== LOC100274265 (Dihydropyrimidine dehydrogenase (NADP(+)) chloroplastic), Zea mays ==

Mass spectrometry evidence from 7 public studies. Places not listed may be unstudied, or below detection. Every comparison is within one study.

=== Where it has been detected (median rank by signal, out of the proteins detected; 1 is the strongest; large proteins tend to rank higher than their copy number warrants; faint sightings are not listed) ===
root (Zea mays with Herbaspirillum seropedicae) — rank 480 of 1000 (1 study)
leaf — rank 690 of 1700 (1 study)
root — rank 540 of 1000 (4 studies, 110 to 670)

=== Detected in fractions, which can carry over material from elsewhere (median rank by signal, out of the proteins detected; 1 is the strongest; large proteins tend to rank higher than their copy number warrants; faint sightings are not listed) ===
root apoplast, apoplastic fluid — rank 290 of 1200 (1 study)